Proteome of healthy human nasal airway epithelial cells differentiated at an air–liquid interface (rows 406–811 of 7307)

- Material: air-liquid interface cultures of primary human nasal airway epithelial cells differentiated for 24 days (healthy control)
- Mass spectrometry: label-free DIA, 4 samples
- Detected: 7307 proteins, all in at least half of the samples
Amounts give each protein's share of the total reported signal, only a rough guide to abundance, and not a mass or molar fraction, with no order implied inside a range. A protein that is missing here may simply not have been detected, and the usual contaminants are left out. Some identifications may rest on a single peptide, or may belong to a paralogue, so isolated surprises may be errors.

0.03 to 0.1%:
Gene name	Name
ABHD11	sn-1-specific diacylglycerol lipase ABHD11
ABI1	Abl interactor 1
ACAT1	Acetyl-CoA acetyltransferase, mitochondrial
ACOT13	Acyl-coenzyme A thioesterase 13
ADH1C	Alcohol dehydrogenase 1C
AFG3L2	Mitochondrial inner membrane m-AAA protease component AFG3L2
AHCY	Adenosylhomocysteinase
AK1	Adenylate kinase isoenzyme 1
AK3	GTP:AMP phosphotransferase AK3, mitochondrial
AKR1D1	Aldo-keto reductase family 1 member D1
ALCAM	CD166 antigen
ALDH2	Aldehyde dehydrogenase, mitochondrial
ALDH3A2	Aldehyde dehydrogenase family 3 member A2
ALDH9A1	4-trimethylaminobutyraldehyde dehydrogenase
ANXA11	Annexin A11
ANXA3	Annexin A3
ANXA7	Annexin A7
APEH	Acylamino-acid-releasing enzyme
ARCN1	Coatomer subunit delta
ARF3/ARF1	ADP-ribosylation factor 3
ARHGDIB	Rho GDP-dissociation inhibitor 2
ATIC	Bifunctional purine biosynthesis protein ATIC
ATP2B4	Plasma membrane calcium-transporting ATPase 4
ATP5F1C	ATP synthase F(1) complex subunit gamma, mitochondrial
ATP5ME	ATP synthase F(0) complex subunit e, mitochondrial
ATP6V1B2	V-type proton ATPase subunit B, brain isoform
BPNT1	3'(2'),5'-bisphosphate nucleotidase 1
C3	Complement C3
CAND1	Cullin-associated NEDD8-dissociated protein 1
CANX	Calnexin
CAPNS1	Calpain small subunit 1
CCAR1	Cell division cycle and apoptosis regulator protein 1
CCAR2	Cell cycle and apoptosis regulator protein 2
CCT5	T-complex protein 1 subunit epsilon
CCT6A	T-complex protein 1 subunit zeta
CCT7	T-complex protein 1 subunit eta
CD59	CD59 glycoprotein
CDC37	Hsp90 co-chaperone Cdc37
CEACAM5	Cell adhesion molecule CEACAM5
CHCHD2	Coiled-coil-helix-coiled-coil-helix domain-containing protein 2
CHMP4B	Charged multivesicular body protein 4b
CLIC6	Chloride intracellular channel protein 6
CLINT1	Clathrin interactor 1
CRNN	Cornulin
CTNNB1	Catenin beta-1
CTTN	Src substrate cortactin
CYB5R1	NADH-cytochrome b5 reductase 1
CYB5R3	NADH-cytochrome b5 reductase 3
CYFIP1	Cytoplasmic FMR1-interacting protein 1
DARS1	Aspartate--tRNA ligase, cytoplasmic
DBNL	Drebrin-like protein
DDB1	DNA damage-binding protein 1
DHX15	ATP-dependent RNA helicase DHX15
DLAT	Dihydrolipoyllysine-residue acetyltransferase component of pyruvate dehydrogenase complex, mitochondrial
DNAH5	Dynein axonemal heavy chain 5
DPP3	Dipeptidyl peptidase 3
DYNLL1	Dynein light chain 1, cytoplasmic
EEF1B2	Elongation factor 1-beta
EIF4A2	Eukaryotic initiation factor 4A-II
EIF4B	Eukaryotic translation initiation factor 4B
EIF4H	Eukaryotic translation initiation factor 4H
EIF6	Eukaryotic translation initiation factor 6
ELAVL1	ELAV-like protein 1
EPB41L1	Band 4.1-like protein 1
EPRS1	Bifunctional glutamate/proline--tRNA ligase
ERP44	Endoplasmic reticulum resident protein 44
ETFA	Electron transfer flavoprotein subunit alpha, mitochondrial
EVPL	Envoplakin
FASN	Fatty acid synthase
FDXR	NADPH:adrenodoxin oxidoreductase, mitochondrial
FIS1	Mitochondrial fission 1 protein
FMO3	Flavin-containing monooxygenase 3
FUCA1	Tissue alpha-L-fucosidase
FXYD3	FXYD domain-containing ion transport regulator 3
G6PD	Glucose-6-phosphate 1-dehydrogenase
GAA	Lysosomal alpha-glucosidase
GATD3	Glutamine amidotransferase-like class 1 domain-containing protein 3, mitochondrial
GBP6	Guanylate-binding protein 6
GDI1	Rab GDP dissociation inhibitor alpha
GLIPR2	Golgi-associated plant pathogenesis-related protein 1
GLOD4	Glyoxalase domain-containing protein 4
GNG12	Guanine nucleotide-binding protein G(I)/G(S)/G(O) subunit gamma-12
GPI	Glucose-6-phosphate isomerase
GPX1	Glutathione peroxidase 1
GSS	Glutathione synthetase
H1-10	Histone H1.10
H2AC4/H2AC25/H2AC6	Histone H2A type 1-B/E
H2BC17	Histone H2B type 1-O
HDGF	Hepatoma-derived growth factor
HEBP2	Heme-binding protein 2
HMGA1	High mobility group protein HMG-I/HMG-Y
HMGA2	High mobility group protein HMGI-C
HMGN3	High mobility group nucleosome-binding domain-containing protein 3
HNRNPA0	Heterogeneous nuclear ribonucleoprotein A0
HNRNPUL2	Heterogeneous nuclear ribonucleoprotein U-like protein 2
HP1BP3	Heterochromatin protein 1-binding protein 3
HSD17B10	3-hydroxyacyl-CoA dehydrogenase type-2
HSDL2	Hydroxysteroid dehydrogenase-like protein 2
HSP90AB4P	Putative heat shock protein HSP 90-beta 4
HSPA4	Heat shock 70 kDa protein 4
IDH3B	Isocitrate dehydrogenase [NAD] subunit beta, mitochondrial
IFI16	Gamma-interferon-inducible protein 16
ILF2	Interleukin enhancer-binding factor 2
KPNB1	Importin subunit beta-1
LANCL1	Glutathione S-transferase LANCL1
LAP3	Cytosol aminopeptidase
LDHA	L-lactate dehydrogenase A chain
LY6D	Lymphocyte antigen 6D
LYPLA1	Acyl-protein thioesterase 1
MATR3	Matrin-3
MUC1	Mucin-1
NAGA	Alpha-N-acetylgalactosaminidase
NAMPT	Nicotinamide phosphoribosyltransferase
NAP1L4	Nucleosome assembly protein 1-like 4
NAPRT	Nicotinate phosphoribosyltransferase
NDUFS1	NADH-ubiquinone oxidoreductase 75 kDa subunit, mitochondrial
NDUFV2	NADH dehydrogenase [ubiquinone] flavoprotein 2, mitochondrial
NIBAN2	Protein Niban 2
NSFL1C	NSFL1 cofactor p47
NUDC	Nuclear migration protein nudC
OCIAD2	OCIA domain-containing protein 2
PAFAH1B1	Platelet-activating factor acetylhydrolase IB subunit beta
PDHB	Pyruvate dehydrogenase E1 component subunit beta, mitochondrial
PGM1	Phosphoglucomutase-1
PLIN3	Perilipin-3
PLS3	Plastin-3
PRKDC	DNA-dependent protein kinase catalytic subunit
PRPF19	Pre-mRNA-processing factor 19
PSMA5	Proteasome subunit alpha type-5
PSMB6	Proteasome subunit beta type-6
PSME2	Proteasome activator complex subunit 2
RAB25	Ras-related protein Rab-25
RAB33B	Ras-related protein Rab-33B
RAB7A	Ras-related protein Rab-7a
RAD23B	UV excision repair protein RAD23 homolog B
RAP1B	Ras-related protein Rap-1b
RCC2	Protein RCC2
RNH1	Ribonuclease inhibitor
RPL22	Large ribosomal subunit protein eL22
RPL34	Large ribosomal subunit protein eL34
RPL37	Large ribosomal subunit protein eL37
RPLP0	Large ribosomal subunit protein uL10
RPS20	Small ribosomal subunit protein uS10
RRBP1	Ribosome-binding protein 1
RSPH4A	Radial spoke head protein 4 homolog A
S100A4	Protein S100-A4
SDHA	Succinate dehydrogenase [ubiquinone] flavoprotein subunit, mitochondrial
SEC61B	Protein transport protein Sec61 subunit beta
SET	Protein SET
SF3B3	Splicing factor 3B subunit 3
SH3BGRL3	SH3 domain-binding glutamic acid-rich-like protein 3
SH3GLB2	Endophilin-B2
SHMT2	Serine hydroxymethyltransferase, mitochondrial
SLC6A14	Sodium- and chloride-dependent neutral and basic amino acid transporter B(0+)
SLFN5	Schlafen family member 5
SRP14	Signal recognition particle 14 kDa protein
SRP9	Signal recognition particle 9 kDa protein
SRRM2	Serine/arginine repetitive matrix protein 2
SRSF2	Serine/arginine-rich splicing factor 2
SRSF3	Serine/arginine-rich splicing factor 3
SRSF7	Serine/arginine-rich splicing factor 7
STOM	Stomatin
SUMO2	Small ubiquitin-related modifier 2
TCP1	T-complex protein 1 subunit alpha
TDRKH	Tudor and KH domain-containing protein
TMED9	Transmembrane emp24 domain-containing protein 9
TMPO	Lamina-associated polypeptide 2, isoform alpha
TONSL	Tonsoku-like protein
TPM4	Tropomyosin alpha-4 chain
TRAP1	Heat shock protein 75 kDa, mitochondrial
TRIM28	Transcription intermediary factor 1-beta
TRIM29	Tripartite motif-containing protein 29
TST	Thiosulfate sulfurtransferase
TYMP	Thymidine phosphorylase
UBE2V2	Ubiquitin-conjugating enzyme E2 variant 2
UFC1	Ubiquitin-fold modifier-conjugating enzyme 1
UGDH	UDP-glucose 6-dehydrogenase
UGP2	UTP--glucose-1-phosphate uridylyltransferase
UPK3BL1/UPK3BL2	Uroplakin-3b-like protein 1
UQCRC2	Cytochrome b-c1 complex subunit 2, mitochondrial
USP5	Ubiquitin carboxyl-terminal hydrolase 5
VAMP8	Vesicle-associated membrane protein 8
VAT1	Synaptic vesicle membrane protein VAT-1 homolog
VCL	Vinculin
VDAC1	Non-selective voltage-gated ion channel VDAC1
XRCC5	X-ray repair cross-complementing protein 5
YBX1	Y-box-binding protein 1
YWHAG	14-3-3 protein gamma

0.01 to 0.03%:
Gene	Name
ACADVL	Very long-chain specific acyl-CoA dehydrogenase, mitochondrial
ACTN1	Alpha-actinin-1
ADSS2	Adenylosuccinate synthetase isozyme 2
AHSA1	Activator of 90 kDa heat shock protein ATPase homolog 1
AIFM1	Apoptosis-inducing factor 1, mitochondrial
AIMP1	Aminoacyl tRNA synthase complex-interacting multifunctional protein 1
ALDH4A1	Delta-1-pyrroline-5-carboxylate dehydrogenase, mitochondrial
ALYREF	THO complex subunit 4
ANP32A	Acidic leucine-rich nuclear phosphoprotein 32 family member A
APEX1	DNA repair nuclease/redox regulator APEX1
APOO	MICOS complex subunit MIC26
ARF5	ADP-ribosylation factor 5
ARHGAP12	Rho GTPase-activating protein 12
ARHGAP18	Rho GTPase-activating protein 18
ARL6IP5	PRA1 family protein 3
ARL8B	ADP-ribosylation factor-like protein 8B
ARPC1B	Actin-related protein 2/3 complex subunit 1B
ARPC2	Actin-related protein 2/3 complex subunit 2
ARPC5	Actin-related protein 2/3 complex subunit 5
ASAH1	Acid ceramidase
ATAD3A	ATPase family AAA domain-containing protein 3A
ATP1B3	Sodium/potassium-transporting ATPase subunit beta-3
ATP5PF	ATP synthase peripheral stalk subunit F6, mitochondrial
ATP6V1A	V-type proton ATPase catalytic subunit A
BCAP31	B-cell receptor-associated protein 31
BDH2	Dehydrogenase/reductase SDR family member 6
BOLA2	BolA-like protein 2
BSG	Basigin
BTF3L4	Transcription factor BTF3 homolog 4
BUB3	Mitotic checkpoint protein BUB3
C1orf87	Uncharacterized protein C1orf87
CAMK2D	Calcium/calmodulin-dependent protein kinase type II subunit delta
CAPG	Macrophage-capping protein
CAPZB	F-actin-capping protein subunit beta
CD9	CD9 antigen
CDH1	Cadherin-1
CHTOP	Chromatin target of PRMT1 protein
CKAP4	Cytoskeleton-associated protein 4
CLTA	Clathrin light chain A
CMPK1	UMP-CMP kinase
CNN3	Calponin-3
COPB1	Coatomer subunit beta
CP	Ceruloplasmin
CPOX	Oxygen-dependent coproporphyrinogen-III oxidase, mitochondrial
CPT1A	Carnitine O-palmitoyltransferase 1, liver isoform
CROCC	Rootletin
CYP2S1	Cytochrome P450 2S1
DBI	Acyl-CoA-binding protein
DBT	Lipoamide acyltransferase component of branched-chain alpha-keto acid dehydrogenase complex, mitochondrial
DCTN2	Dynactin subunit 2
DDOST	Dolichyl-diphosphooligosaccharide--protein glycosyltransferase 48 kDa subunit
DDX1	ATP-dependent RNA helicase DDX1
DHCR24	Delta(24)-sterol reductase
DLST	Dihydrolipoyllysine-residue succinyltransferase component of 2-oxoglutarate dehydrogenase complex, mitochondrial
DNALI1	Axonemal dynein light intermediate polypeptide 1
DNM2	Dynamin-2
DPP7	Dipeptidyl peptidase 2
DSG2	Desmoglein-2
DSTN	Destrin
DYNC1LI2	Cytoplasmic dynein 1 light intermediate chain 2
ECHS1	Enoyl-CoA hydratase, mitochondrial
ECI1	Enoyl-CoA delta isomerase 1, mitochondrial
EDF1	Endothelial differentiation-related factor 1
EIF2S1	Eukaryotic translation initiation factor 2 subunit 1
EIF2S3	Eukaryotic translation initiation factor 2 subunit 3
EIF3A	Eukaryotic translation initiation factor 3 subunit A
EIF3I	Eukaryotic translation initiation factor 3 subunit I
EIF4A3	Eukaryotic initiation factor 4A-III
EIF4G1	Eukaryotic translation initiation factor 4 gamma 1
ERH	Enhancer of rudimentary homolog
ERMP1	Endoplasmic reticulum metallopeptidase 1
ERP29	Endoplasmic reticulum resident protein 29
ESD	S-formylglutathione hydrolase
FAU	Ubiquitin-like FUBI-ribosomal protein eS30 fusion protein
FBP1	Fructose-1,6-bisphosphatase 1
FDPS	Farnesyl pyrophosphate synthase
FH	Fumarate hydratase, mitochondrial
FKBP2	Peptidyl-prolyl cis-trans isomerase FKBP2
GDA	Guanine deaminase
GLUL	Glutamine synthetase
GMPR2	GMP reductase 2
GNAI1	Guanine nucleotide-binding protein G(i) subunit alpha-1
GOT1	Aspartate aminotransferase, cytoplasmic
GPD2	Glycerol-3-phosphate dehydrogenase, mitochondrial
GSPT1	Eukaryotic peptide chain release factor GTP-binding subunit ERF3A
GTF2I	General transcription factor II-I
H2AZ1/H2AZ2	Histone H2A.Z
H3-7	Histone H3-7
HAGH	Hydroxyacylglutathione hydrolase, mitochondrial
HCLS1	Hematopoietic lineage cell-specific protein
HEXA	Beta-hexosaminidase subunit alpha
HEXB	Beta-hexosaminidase subunit beta
HIBADH	3-hydroxyisobutyrate dehydrogenase, mitochondrial
HMGCL	Hydroxymethylglutaryl-CoA lyase, mitochondrial
HNRNPDL	Heterogeneous nuclear ribonucleoprotein D-like
HSD17B12	Very-long-chain 3-oxoacyl-CoA reductase
HSPA4L	Heat shock 70 kDa protein 4L
HSPH1	Heat shock protein 105 kDa
IARS2	Isoleucine--tRNA ligase, mitochondrial
IDH3G	Isocitrate dehydrogenase [NAD] subunit gamma, mitochondrial
IMMT	MICOS complex subunit MIC60
ITGB4	Integrin beta-4
IVD	Isovaleryl-CoA dehydrogenase, mitochondrial
IVL	Involucrin
KARS1	Lysine--tRNA ligase
KGD4	Alpha-ketoglutarate dehydrogenase component 4
LARS1	Leucine--tRNA ligase, cytoplasmic
LIMA1	LIM domain and actin-binding protein 1
LONP1	Lon protease homolog, mitochondrial
LRPPRC	Leucine-rich PPR motif-containing protein, mitochondrial
LTA4H	Leukotriene A-4 hydrolase
MAGOH/MAGOHB	Protein mago nashi homolog
MAP4	Microtubule-associated protein 4
MAPRE1	Microtubule-associated protein RP/EB family member 1
MAPRE3	Microtubule-associated protein RP/EB family member 3
MAT2A	S-adenosylmethionine synthase isoform type-2
MCCC1	Methylcrotonoyl-CoA carboxylase subunit alpha, mitochondrial
MPST	3-mercaptopyruvate sulfurtransferase
MRPL12	Large ribosomal subunit protein bL12m
MT-ND4	NADH-ubiquinone oxidoreductase chain 4
MUC16	Mucin-16
MUC4	Mucin-4
MYL3	Myosin light chain 3
MYO1D	Unconventional myosin-Id
NAP1L1	Nucleosome assembly protein 1-like 1
NCKAP1	Nck-associated protein 1
NDUFA4	Cytochrome c oxidase subunit NDUFA4
NDUFB4	NADH dehydrogenase [ubiquinone] 1 beta subcomplex subunit 4
NDUFC2	NADH dehydrogenase [ubiquinone] 1 subunit C2
NDUFV1	NADH dehydrogenase [ubiquinone] flavoprotein 1, mitochondrial
NPEPPS	Puromycin-sensitive aminopeptidase
NSF	Vesicle-fusing ATPase
NUCB2	Nucleobindin-2
NUCKS1	Nuclear ubiquitous casein and cyclin-dependent kinase substrate 1
NUDT21	Cleavage and polyadenylation specificity factor subunit 5
NUDT5	ADP-sugar pyrophosphatase
NUP214	Nuclear pore complex protein Nup214
OAT	Ornithine aminotransferase, mitochondrial
OGDH	2-oxoglutarate dehydrogenase complex component E1
OTUB1	Ubiquitin thioesterase OTUB1
PABPC1	Polyadenylate-binding protein 1
PAFAH1B2	Platelet-activating factor acetylhydrolase IB subunit alpha2
PAFAH1B3	Platelet-activating factor acetylhydrolase IB subunit alpha1
PDCD4	Programmed cell death protein 4
PDHA1	Pyruvate dehydrogenase E1 component subunit alpha, somatic form, mitochondrial
PDXK	Pyridoxal kinase
PFKL	ATP-dependent 6-phosphofructokinase, liver type
PGM2	Phosphopentomutase
PHGDH	D-3-phosphoglycerate dehydrogenase
PIR	Pirin
PPA1	Inorganic pyrophosphatase
PPIF	Peptidyl-prolyl cis-trans isomerase F, mitochondrial
PPOX	Protoporphyrinogen oxidase
PSMA2	Proteasome subunit alpha type-2
PSMA3	Proteasome subunit alpha type-3
PSMA7	Proteasome subunit alpha type-7
PSMC3	26S proteasome regulatory subunit 6A
PSMC4	26S proteasome regulatory subunit 6B
PSMC5	26S proteasome regulatory subunit 8
PSMD2	26S proteasome non-ATPase regulatory subunit 2
PSMD3	26S proteasome non-ATPase regulatory subunit 3
PSMD4	26S proteasome non-ATPase regulatory subunit 4
PTGFRN	Prostaglandin F2 receptor negative regulator
QARS1	Glutamine--tRNA ligase
RAB13	Ras-related protein Rab-13
RAB14	Ras-related protein Rab-14
RAB1A	Ras-related protein Rab-1A
RAB2A	Ras-related protein Rab-2A
RAB5C	Ras-related protein Rab-5C
RALA	Ras-related protein Ral-A
RALY	RNA-binding protein Raly
RDX	Radixin
RPL37A	Large ribosomal subunit protein eL43
RPL39/RPL39P5	Large ribosomal subunit protein eL39
RPN2	Dolichyl-diphosphooligosaccharide--protein glycosyltransferase subunit 2
RPS17	Small ribosomal subunit protein eS17
RSPH1	Radial spoke head 1 homolog
RSPH9	Radial spoke head protein 9 homolog
RTCB	RNA-splicing ligase RtcB homolog
SARNP	SAP domain-containing ribonucleoprotein
SCIN	Scinderin
SCP2	Sterol carrier protein 2
SEPTIN2	Septin-2
SEPTIN7	Septin-7
SERBP1	SERPINE1 mRNA-binding protein 1
SF3B4	Splicing factor 3B subunit 4
SFXN1	Sideroflexin-1
SLC25A1	Tricarboxylate transport protein, mitochondrial
SND1	Staphylococcal nuclease domain-containing protein 1
SNRPA1	U2 small nuclear ribonucleoprotein A'
SNRPD1	Small nuclear ribonucleoprotein Sm D1
SNX12	Sorting nexin-12
SNX3	Sorting nexin-3
SPACA9	Sperm acrosome-associated protein 9
SPTBN2	Spectrin beta chain, non-erythrocytic 2
SRSF1	Serine/arginine-rich splicing factor 1
SUCLG2	Succinate--CoA ligase [GDP-forming] subunit beta, mitochondrial
SURF4	Surfeit locus protein 4
TFAM	Transcription factor A, mitochondrial
THRAP3	Thyroid hormone receptor-associated protein 3
TKFC	Triokinase/FMN cyclase
TMED10	Transmembrane emp24 domain-containing protein 10
TMED2	Transmembrane emp24 domain-containing protein 2
TMT1A	Thiol S-methyltransferase TMT1A
TNKS1BP1	182 kDa tankyrase-1-binding protein
TP53I3	Quinone oxidoreductase PIG3
TUBA3C/TUBA3D/TUBA3E/…	Tubulin alpha-3C chain
TXNDC17	Thioredoxin domain-containing protein 17
TXNL1	Thioredoxin-like protein 1
U2AF1	Splicing factor U2AF 35 kDa subunit
UBE2N	Ubiquitin-conjugating enzyme E2 N
UBE2V1	Ubiquitin-conjugating enzyme E2 variant 1
UBL5	Ubiquitin-like protein 5
XPNPEP3	Xaa-Pro aminopeptidase 3
YBX3	Y-box-binding protein 3
YWHAB	14-3-3 protein beta/alpha
ZNF185	Zinc finger protein 185
ZNF324	Zinc finger protein 324A